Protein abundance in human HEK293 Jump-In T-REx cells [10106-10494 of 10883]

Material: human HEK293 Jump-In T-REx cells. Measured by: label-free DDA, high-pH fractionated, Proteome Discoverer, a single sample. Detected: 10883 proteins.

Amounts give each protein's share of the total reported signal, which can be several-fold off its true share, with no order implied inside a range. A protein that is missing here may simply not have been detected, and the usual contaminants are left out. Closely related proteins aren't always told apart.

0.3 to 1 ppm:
B-cell lymphoma 3 protein (BCL3); Coagulation factor XIII A chain (F13A1); Katanin p60 ATPase-containing subunit A-like 2 (KATNAL2); p53-induced death domain-containing protein 1 (PIDD1); Solute carrier family 41 member 2 (SLC41A2); Zinc finger protein 197 (ZNF197).

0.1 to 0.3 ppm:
ABC-type oligopeptide transporter ABCB9 (ABCB9); Peroxisomal succinyl-coenzyme A thioesterase (ACOT4); Actin, alpha skeletal muscle (ACTA1); Disintegrin and metalloproteinase domain-containing protein 11 (ADAM11); Adhesion G protein-coupled receptor A2 (ADGRA2); Alcohol dehydrogenase 1C (ADH1C); Actin filament-associated protein 1-like 1 (AFAP1L1); Cytosolic carboxypeptidase-like protein 5 (AGBL5); Adherens junction-associated protein 1 (AJAP1); Fructose-bisphosphate aldolase B (ALDOB).
ALS2 C-terminal-like protein (ALS2CL); Amphoterin-induced protein 2 (AMIGO2); Ankyrin repeat family A protein 2 (ANKRA2); Ankyrin repeat domain-containing protein 1 (ANKRD1); Ankyrin repeat domain-containing protein 33B (ANKRD33B); Ankyrin repeat domain-containing protein 34A (ANKRD34A); Ankyrin repeat domain-containing protein 36C (ANKRD36C); Adenine nucleotide translocase lysine N-methyltransferase (ANTKMT); Annexin A13 (ANXA13); Aldehyde oxidase (AOX1).
Amphiregulin (AREG); Rho guanine nucleotide exchange factor 4 (ARHGEF4); ADP-ribosylation factor-like protein 4A (ARL4A); Arrestin domain-containing protein 3 (ARRDC3); Ankyrin repeat and SOCS box protein 8 (ASB8); Achaete-scute homolog 2 (ASCL2); Putative Polycomb group protein ASXL3 (ASXL3); Sodium/potassium-transporting ATPase subunit alpha-2 (ATP1A2); Attractin-like protein 1 (ATRNL1); Aurora kinase A- and ninein-interacting protein (AUNIP).
Beta-1,4-galactosyltransferase 2 (B4GALT2); B9 domain-containing protein 2 (B9D2); Apoptosis regulator Bcl-2 (BCL2); Apoptosis facilitator Bcl-2-like protein 14 (BCL2L14); BICD family-like cargo adapter 2 (BICDL2); Basic helix-loop-helix ARNT-like protein 2 (BMAL2); Bone morphogenetic protein 7 (BMP7); Bromodomain testis-specific protein (BRDT); Break repair meiotic recombinase recruitment factor 1 (BRME1); Butyrophilin subfamily 3 member A3 (BTN3A3).
Uncharacterized protein C11orf52 (C11orf52); Type III endosome membrane protein TEMP (C1orf210); Complement C1r subcomponent-like protein (C1RL); Uncharacterized protein C2orf15 (C2orf15); UPF0561 protein C2orf68 (C2orf68); Carbonic anhydrase 9 (CA9); Calcium-binding protein 39-like (CAB39L); CDK5 and ABL1 enzyme substrate 2 (CABLES2); Voltage-dependent calcium channel subunit alpha-2/delta-2 (CACNA2D2); Voltage-dependent L-type calcium channel subunit beta-4 (CACNB4).
Caspase recruitment domain-containing protein 6 (CARD6); Voltage-dependent calcium channel beta subunit-associated regulatory protein (CBARP); Coiled-coil domain-containing protein 126 (CCDC126); Coiled-coil domain-containing protein 149 (CCDC149); Coiled-coil domain-containing protein 15 (CCDC15); Leucine-rich repeat transmembrane protein CCDC168 (CCDC168); CCN family member 3 (CCN3); CD70 antigen (CD70); Cadherin-19 (CDH19); Cadherin-6 (CDH6).
Cyclin-dependent kinase 20 (CDK20); Cyclin-dependent kinase 4 inhibitor B (CDKN2B); Chromatin remodeling regulator CECR2 (CECR2); Cyclic GMP-AMP synthase (CGAS); Cysteine-rich hydrophobic domain-containing protein 1 (CHIC1); Cysteine-rich hydrophobic domain-containing protein 2 (CHIC2); Neural cell adhesion molecule L1-like protein (CHL1); Cartilage intermediate layer protein 2 (CILP2); Chloride intracellular channel protein 2 (CLIC2); Chloride intracellular channel protein 5 (CLIC5).
CAP-Gly domain-containing linker protein 4 (CLIP4); Contactin-associated protein-like 2 (CNTNAP2); CREB/ATF bZIP transcription factor (CREBZF); Cysteine-rich secretory protein LCCL domain-containing 1 (CRISPLD1); Chondroitin sulfate N-acetylgalactosaminyltransferase 1 (CSGALNACT1); Citrate synthase-lysine N-methyltransferase CSKMT, mitochondrial (CSKMT); Cancer/testis antigen 2 (CTAG2); CTD small phosphatase-like protein (CTDSPL); Cathepsin O (CTSO); C-X-C motif chemokine 16 (CXCL16).
24-hydroxycholesterol 7-alpha-hydroxylase (CYP39A1); Death-associated protein kinase 2 (DAPK2); DDB1- and CUL4-associated factor 8-like protein 1 (DCAF8L1); Death effector domain-containing protein (DEDD); Sphingolipid delta(4)-desaturase/C4-monooxygenase DES2 (DEGS2); Protein dispatched homolog 2 (DISP2); Disks large-associated protein 1 (DLGAP1); Doublesex- and mab-3-related transcription factor A2 (DMRTA2); Cyclin-D-binding Myb-like transcription factor 1 (DMTF1); DnaJ homolog subfamily C member 28 (DNAJC28).
Delta and Notch-like epidermal growth factor-related receptor (DNER); Dedicator of cytokinesis protein 2 (DOCK2); Dedicator of cytokinesis protein 3 (DOCK3); Dual specificity protein phosphatase 5 (DUSP5); Ephrin type-A receptor 8 (EPHA8); Serine/threonine-protein kinase/endoribonuclease IRE2 (ERN2); Extended synaptotagmin-3 (ESYT3); Electron transfer flavoprotein beta subunit lysine methyltransferase (ETFBKMT); Ethanolamine kinase 2 (ETNK2); ETS translocation variant 4 (ETV4).
Fatty-acid amide hydrolase 2 (FAAH2); Protein FAM124A (FAM124A); Membrane protein FAM174A (FAM174A); Protein FAM43A (FAM43A); Protocadherin Fat 2 (FAT2); Failed axon connections homolog (FAXC); F-box only protein 10 (FBXO10); F-box only protein 16 (FBXO16); F-box only protein 44 (FBXO44); Fc receptor-like A (FCRLA).
Forkhead box protein O6 (FOXO6); FERM domain-containing protein 3 (FRMD3); FERM domain-containing protein 4B (FRMD4B); Follistatin-related protein 4 (FSTL4); Frizzled-8 (FZD8); Galactose-3-O-sulfotransferase 2 (GAL3ST2); GRB2-associated and regulator of MAPK protein 2 (GAREM2); Golgi-associated kinase 1B (GASK1B); Glycerophosphodiester phosphodiesterase domain-containing protein 5 (GDPD5); Glutathione hydrolase 6 (GGT6).
Zinc finger protein GLI4 (GLI4); Glycolipid transfer protein domain-containing protein 2 (GLTPD2); Glutamate dehydrogenase 2, mitochondrial (GLUD2); Glycine N-acyltransferase-like protein 2 (GLYATL2); Golgin subfamily A member 8A (GOLGA8A); Integral membrane protein GPR137B (GPR137B); G-protein coupled receptor 161 (GPR161); Prosaposin receptor GPR37 (GPR37); Glutamate receptor 1 (GRIA1); Guanylyl cyclase C (GUCY2C).
Probable E3 ubiquitin-protein ligase HERC3 (HERC3); Hairy/enhancer-of-split related with YRPW motif protein 1 (HEY1); Hematopoietically-expressed homeobox protein HHEX (HHEX); Homeodomain-interacting protein kinase 1 (HIPK1); HLA class II histocompatibility antigen, DM beta chain (HLA-DMB); HLA class II histocompatibility antigen, DP beta 1 chain (HLA-DPB1); H2.0-like homeobox protein (HLX); Hepatocyte nuclear factor 4-gamma (HNF4G); Homeobox protein Hox-A1 (HOXA1); Homeobox protein Hox-B4 (HOXB4).
Homeobox protein Hox-C11 (HOXC11); Homeobox protein Hox-D3 (HOXD3); Lysine-specific demethylase hairless (HR); Heparan-sulfate 6-O-sulfotransferase 3 (HS6ST3); Intercellular adhesion molecule 5 (ICAM5); ICOS ligand (ICOSLG); Insulin-like growth factor-binding protein 4 (IGFBP4); Insulin-like growth factor-binding protein 7 (IGFBP7); Interleukin-17D (IL17D); Interleukin-17 receptor B (IL17RB).
Mitochondrial inner membrane protease subunit 2 (IMMP2L); Interferon regulatory factor 7 (IRF7); Iroquois-class homeodomain protein IRX-3 (IRX3); Integrin alpha-10 (ITGA10); Integrin beta-like protein 1 (ITGBL1); Josephin-2 (JOSD2); KAT8 regulatory NSL complex subunit 1-like protein (KANSL1L); Potassium voltage-gated channel subfamily A member 3 (KCNA3); Inward rectifier potassium channel 2 (KCNJ2); Potassium voltage-gated channel subfamily KQT member 1 (KCNQ1).
BTB/POZ domain-containing protein KCTD6 (KCTD6); Lysine-specific demethylase 4D (KDM4D); Lysine-specific demethylase 7A (KDM7A); Dyslexia-associated protein KIAA0319 (KIAA0319); Krueppel-like factor 10 (KLF10); Kallikrein-8 (KLK8); Lysine-rich coiled-coil protein 1 (KRCC1); Xylosyl- and glucuronyltransferase LARGE2 (LARGE2); Ligand-dependent nuclear receptor corepressor-like protein (LCORL); Lymphocyte cytosolic protein 2 (LCP2).
Beta-1,3-N-acetylglucosaminyltransferase lunatic fringe (LFNG); Galectin-9 (LGALS9); LHFPL tetraspan subfamily member 2 protein (LHFPL2); Leukemia inhibitory factor (LIF); Lipase maturation factor 1 (LMF1); Lysyl oxidase homolog 4 (LOXL4); Leucine-rich repeat and fibronectin type-III domain-containing protein 3 (LRFN3); Leucine-rich repeat and coiled-coil domain-containing protein 1 (LRRCC1); Limbic system-associated membrane protein (LSAMP); Ly6/PLAUR domain-containing protein 3 (LYPD3).
LysM and putative peptidoglycan-binding domain-containing protein 4 (LYSMD4); Protein mab-21-like 4 (MAB21L4); Transcription factor MafK (MAFK); Melanoma-associated antigen 12 (MAGEA12); Melanoma-associated antigen F1 (MAGEF1); Mitogen-activated protein kinase 4 (MAPK4); C-Jun-amino-terminal kinase-interacting protein 3 (MAPK8IP3); Matrilin-3 (MATN3); Metallo-beta-lactamase domain-containing protein 1 (MBLAC1); Midkine (MDK).
E3 ubiquitin-protein ligase Mdm2 (MDM2); Protein Mdm4 (MDM4); Mediator of RNA polymerase II transcription subunit 12-like protein (MED12L); Probable maltase-glucoamylase 2 (MGAM2); Probable E3 ubiquitin-protein ligase MID2 (MID2); E3 ubiquitin-protein ligase makorin-3 (MKRN3); Matrix metalloproteinase-17 (MMP17); Stromelysin-1 (MMP3); MOB kinase activator 3C (MOB3C); Motile sperm domain-containing protein 3 (MOSPD3).
Major histocompatibility complex class I-related protein 1 (MR1); Myb/SANT-like DNA-binding domain-containing protein 4 (MSANTD4); Hepatocyte growth factor-like protein (MST1); Protein MTSS 1 (MTSS1); Myb-related protein A (MYBL1); Myb-related transcription factor, partner of profilin (MYPOP); Myelin transcription factor 1 (MYT1); N-acetylglutamate synthase, mitochondrial (NAGS); Neuroblastoma suppressor of tumorigenicity 1 (NBL1); Neurocalcin-delta (NCALD).
Necdin (NDN); NADH dehydrogenase [ubiquinone] 1 subunit C1, mitochondrial (NDUFC1); Nicolin-1 (NICN1); Protein naked cuticle homolog 2 (NKD2); Atrial natriuretic peptide receptor 3 (NPR3); Oxysterols receptor LXR-alpha (NR1H3); Uridine diphosphate glucose pyrophosphatase NUDT22 (NUDT22); Olfactomedin-like protein 3 (OLFML3); One cut domain family member 3 (ONECUT3); Ornithine transcarbamylase, mitochondrial (OTC).
P2X purinoceptor 7 (P2RX7); Polyadenylate-binding protein 1-like (PABPC1L); Serine/threonine-protein kinase PAK 5 (PAK5); Paralemmin-3 (PALM3); Inactive serine protease PAMR1 (PAMR1); Membrane progestin receptor alpha (PAQR7); Partitioning defective 6 homolog alpha (PARD6A); Protein mono-ADP-ribosyltransferase PARP3 (PARP3); Proprotein convertase subtilisin/kexin type 5 (PCSK5); Choline-phosphate cytidylyltransferase B (PCYT1B).
Platelet-derived growth factor C (PDGFC); Pancreas/duodenum homeobox protein 1 (PDX1); p53 apoptosis effector related to PMP-22 (PERP); PiggyBac transposable element-derived protein 1 (PGBD1); Phytanoyl-CoA dioxygenase domain-containing protein 1 (PHYHD1); Phosphoinositide-3-kinase-interacting protein 1 (PIK3IP1); cAMP-dependent protein kinase inhibitor alpha (PKIA); Phospholipase A1 member A (PLA1A); Group XIIB secretory phospholipase A2-like protein (PLA2G12B); Peroxisome proliferator-activated receptor gamma (PPARG).
Peroxisome proliferator-activated receptor gamma coactivator 1-beta (PPARGC1B); Protein phosphatase 1 regulatory subunit 26 (PPP1R26); Protein PPP4R3C (PPP4R3C); Phosphatidylinositol 3,4,5-trisphosphate-dependent Rac exchanger 2 protein (PREX2); Prickle-like protein 1 (PRICKLE1); Prolactin receptor (PRLR); Neurotrypsin (PRSS12); Receptor-type tyrosine-protein phosphatase beta (PTPRB); Purine-rich element-binding protein gamma (PURG); Rab11 family-interacting protein 3 (RAB11FIP3).
Ras-related protein Rab-36 (RAB36); Rap guanine nucleotide exchange factor 4 (RAPGEF4); Rap guanine nucleotide exchange factor-like 1 (RAPGEFL1); Ras GTPase-activating protein 4B (RASA4B); Ribokinase (RBKS); Retinol-binding protein 2 (RBP2); CapZ-interacting protein (RCSD1); Required for excision 1-B domain-containing protein (REX1BD); RANBP2-like and GRIP domain-containing protein 8 (RGPD8); Regulator of G-protein signaling 20 (RGS20).
Rho-related GTP-binding protein RhoD (RHOD); Rho-related GTP-binding protein RhoQ (RHOQ); RILP-like protein 2 (RILPL2); E3 ubiquitin-protein transferase RMND5B (RMND5B); E3 ubiquitin ligase RNF157 (RNF157); Sterile alpha motif domain-containing protein 12 (SAMD12); Sterile alpha motif domain-containing protein 9-like (SAMD9L); S-adenosylmethionine sensor upstream of mTORC1 (SAMTOR); Sodium channel protein type 9 subunit alpha (SCN9A); Epithelial sodium channel subunit alpha (SCNN1A).
Protein transport protein Sec16B (SEC16B); Semaphorin-3E (SEMA3E); Semaphorin-3F (SEMA3F); Alpha-1-antichymotrypsin (SERPINA3); Pigment epithelium-derived factor (SERPINF1); Vesicle transport protein SFT2A (SFT2D1); Small G protein signaling modulator 1 (SGSM1); SHC-transforming protein 2 (SHC2); Single-minded homolog 2 (SIM2); P3 protein (SLC10A3).
Solute carrier family 12 member 8 (SLC12A8); Solute carrier family 22 member 23 (SLC22A23); Solute carrier family 28 member 3 (SLC28A3); Equilibrative nucleoside transporter 3 (SLC29A3); Large neutral amino acids transporter small subunit 4 (SLC43A2); Large neutral amino acids transporter small subunit 2 (SLC7A8); Sodium/hydrogen exchanger 2 (SLC9A2); SLIT and NTRK-like protein 6 (SLITRK6); Mothers against decapentaplegic homolog 6 (SMAD6); SPARC-related modular calcium-binding protein 2 (SMOC2).
Spermine oxidase (SMOX); Suppressor of cytokine signaling 7 (SOCS7); Extracellular superoxide dismutase [Cu-Zn] (SOD3); Transcription factor SOX-6 (SOX6); Sperm-associated antigen 6 (SPAG6); Protein spire homolog 2 (SPIRE2); Sprouty-related, EVH1 domain-containing protein 2 (SPRED2); Protein SSX1 (SSX1); CMP-N-acetylneuraminate-beta-galactosamide-alpha-2,3-sialyltransferase 2 (ST3GAL2); Alpha-N-acetylgalactosaminide alpha-2,6-sialyltransferase 5 (ST6GALNAC5).
Alpha-N-acetylneuraminide alpha-2,8-sialyltransferase (ST8SIA1); StAR-related lipid transfer protein 4 (STARD4); Stanniocalcin-1 (STC1); Stanniocalcin-2 (STC2); Sulfotransferase 1C4 (SULT1C4); Synaptophysin (SYP); TBCC domain-containing protein 1 (TBCCD1); T-box transcription factor TBX20 (TBX20); TRPM8 channel-associated factor 2 (TCAF2); Tectonic-1 (TCTN1).
Rho guanine nucleotide exchange factor TIAM2 (TIAM2); Tigger transposable element-derived protein 1 (TIGD1); Transmembrane protein 106A (TMEM106A); BOS complex subunit TMEM147 (TMEM147); Transmembrane protein 208 (TMEM208); Transmembrane protein 45A (TMEM45A); Putative tenascin-XA (TNXA); Tubulin polymerization-promoting protein family member 3 (TPPP3); Tribbles homolog 1 (TRIB1); E3 ubiquitin-protein ligase TRIM35 (TRIM35).
E3 ubiquitin-protein ligase TRIM45 (TRIM45); E3 ubiquitin-protein ligase TRIM58 (TRIM58); E3 ubiquitin-protein ligase TRIM8 (TRIM8); tRNA methyltransferase 10 homolog B (TRMT10B); Transient receptor potential cation channel subfamily V member 4 (TRPV4); Titin (TTN); Tubulin beta-8 chain (TUBB8); Ubiquitin D (UBD); UDP-glucuronosyltransferase 2B17 (UGT2B17); Serine/threonine-protein kinase Kist (UHMK1).
UBAP1-MVB12-associated (UMA)-domain containing protein 1 (UMAD1); U6 snRNA phosphodiesterase 1 (USB1); Ubiquitin carboxyl-terminal hydrolase 21 (USP21); V-set and immunoglobulin domain-containing protein 8 (VSIG8); WW domain binding protein 1-like (WBP1L); WD repeat-containing protein 90 (WDR90); Protein Wnt-16 (WNT16); WD repeat and SOCS box-containing protein 2 (WSB2); Wilms tumor protein 1-interacting protein (WTIP); X-box-binding protein 1 (XBP1).
Zinc finger BED domain-containing protein 6 (ZBED6); Zinc finger and BTB domain-containing protein 41 (ZBTB41); Zinc finger and BTB domain-containing protein 45 (ZBTB45); Palmitoyltransferase ZDHHC23 (ZDHHC23); Zinc finger homeobox protein 2 (ZFHX2); mRNA decay activator protein ZFP36 (ZFP36); Zinc finger protein 101 (ZNF101); Zinc finger protein 112 (ZNF112); Zinc finger protein 133 (ZNF133); Zinc finger protein 135 (ZNF135).
Zinc finger protein 225 (ZNF225); Zinc finger protein 263 (ZNF263); Zinc finger protein 282 (ZNF282); Zinc finger protein 300 (ZNF300); Zinc finger protein 304 (ZNF304); Zinc finger protein 33B (ZNF33B); Zinc finger protein 341 (ZNF341); Zinc finger protein 391 (ZNF391); Zinc finger protein 414 (ZNF414); Zinc finger protein 426 (ZNF426).
Zinc finger protein 445 (ZNF445); Zinc finger protein 449 (ZNF449); Zinc finger protein 480 (ZNF480); Zinc finger protein 501 (ZNF501); Zinc finger protein 525 (ZNF525); Zinc finger protein 549 (ZNF549); Zinc finger protein 565 (ZNF565); Zinc finger protein 570 (ZNF570); Zinc finger protein 584 (ZNF584); Zinc finger protein 595 (ZNF595).
Zinc finger protein 605 (ZNF605); Zinc finger protein 614 (ZNF614); Zinc finger protein 684 (ZNF684); Zinc finger protein 709 (ZNF709); Zinc finger protein 713 (ZNF713); Zinc finger protein 736 (ZNF736); Zinc finger protein 749 (ZNF749); Zinc finger protein 774 (ZNF774); Zinc finger protein 799 (ZNF799); Zinc finger protein 805 (ZNF805).
Zinc finger protein 813 (ZNF813); Zinc finger protein 85 (ZNF85); Zinc finger and SCAN domain-containing protein 9 (ZSCAN9).